Positive-mode lipids of brain-derived extracellular vesicles from human Alzheimer's disease frontal cortex

Extracellular vesicles were purified on a sucrose density gradient from frozen postmortem frontal cortex of people who had Alzheimer's disease and carried either two APOE3 or two APOE4 alleles. Lipids were extracted and measured by direct-infusion shotgun lipidomics in positive ion mode against added internal standards. This ionization mode mainly captures choline-containing lipids, cholesteryl esters and acylcarnitines.

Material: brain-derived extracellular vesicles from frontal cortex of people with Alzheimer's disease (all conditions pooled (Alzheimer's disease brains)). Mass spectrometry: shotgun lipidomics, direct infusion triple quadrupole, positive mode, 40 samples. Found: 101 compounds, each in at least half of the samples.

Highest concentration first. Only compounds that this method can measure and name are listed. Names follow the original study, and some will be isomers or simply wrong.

1. PC 16:0/18:1
2. PC 16:0_16:0
3. CE 18:1
4. CE 18:2
5. PC 18:0/18:1
6. PC O-18:0/18:1 or PC P-18:0/18:0
7. FA 18:1
8. SM 18:1;O2/18:0
9. PC 18:0/18:2 or PC 18:1/18:1
10. CE 16:0
11. CE 20:4
12. PC 16:1_16:0 or PC 14:1_18:0
13. PC O-16:0/20:0
14. PC 16:0/18:2
15. PC 16:0/18:0
16. PC 18:2/18:2 or PC 16:0/20:4
17. PC O-34:1 or PC O-34:2
18. CE 20:0
19. PC 18:2/20:2 or PC 18:0/20:4
20. CE 20:1
21. CE 16:1
22. SM 18:1;O2/24:1
23. PC P-18:0/20:0 or PC P-16:0/22:0
24. SM 18:1;O2/16:0
25. PC 16:0/22:6 or PC 18:2/20:4
26. LPC 16:0
27. PC P-18:0/18:1 or PC P-18:1/18:0
28. PC 18:1/18:2 or PC 16:0/20:3
29. PC P-18:0/20:1 or PC P-16:0/22:1
30. Margaric acid
31. PC 14:0_16:0
32. CE 22:6
33. PC O-16:0/18:0
34. CE 19:1
35. SM 18:1;O2/18:1
36. FA 20:4
37. CE 20:3
38. SM 18:1;O2/20:0
39. FA 18:2
40. PC 18:1/20:4 or PC 16:0/22:5
41. Myristic acid
42. PC O-16:0/16:0
43. Pentadecanoic acid
44. PC P-16:0/18:1 or PC P-18:1/16:0
45. PC 18:0/22:6
46. LPE 18:1
47. PC P-16:0/16:0 or PC O-16:0/16:1
48. FA 16:1
49. PC 18:0/20:1 or PC P-18:1/22:6
50. CE 20:5
51. PC 18:0/20:2 or PC P-18:2/22:6
52. FA 17:1
53. LPC 18:0
54. SM 18:1;O2/24:0
55. LPC 18:1
56. CE 14:0
57. Lauric acid
58. PC 18:0/20:3
59. SM 18:1;O2/25:1
60. FA 22:4
61. SM 18:1;O2/22:0
62. LPE 18:0
63. PC 18:1/22:6 or PC 18:2/22:5
64. Docosahexaenoic acid
65. Eicosatrienoic acid
66. Eicosenoic acid
67. SM 18:1;O2/26:1
68. PC 18:0/22:4 or PC 20:0/20:4 or PC 20:2/20:2
69. LPE 20:4
70. LPE 16:0
71. SM 18:1;O2/22:1
72. PC 18:0/22:5
73. PC 16:1/18:2
74. SM 18:1;O2/16:1
75. SM 18:1;O2/19:0
76. PC 16:1_16:1 or PC 14:1_18:1
77. SM 18:1;O2/23:0
78. SM 18:1;O2/23:1
79. SM 18:1;O2/20:1
80. PC 18:0/18:0
81. LPE P-18:0
82. SM 18:1;O2/17:0
83. Tridecylic acid
84. SM 18:1;O2/25:0
85. SM 18:1;O2/19:1
86. LPE 20:1
87. LPE P-18:1
88. PC 14:0_16:1
89. LPE P-16:0
90. LPE 16:1
91. SM 18:1;O2/15:0
92. LPC O-16:0	found in 39 of 40
93. LPE 20:3
94. LPE 18:2
95. LPC O-18:0
96. LPE 19:0
97. CAR 18:1	found in 39 of 40
98. CAR 16:0
99. CAR 22:1	found in 36 of 40
100. CAR 18:0	found in 38 of 40
101. CAR 20:1

Phosphatidylcholines lead the list, with PC 16:0/18:1 far ahead of any other species; PC 16:0_16:0 and the cholesteryl esters of oleic and linoleic acid come next, and the most abundant sphingomyelin carries an 18:0 chain. Ether-linked and plasmalogen PC species are also well represented. Acylcarnitines are at the bottom of the ranking.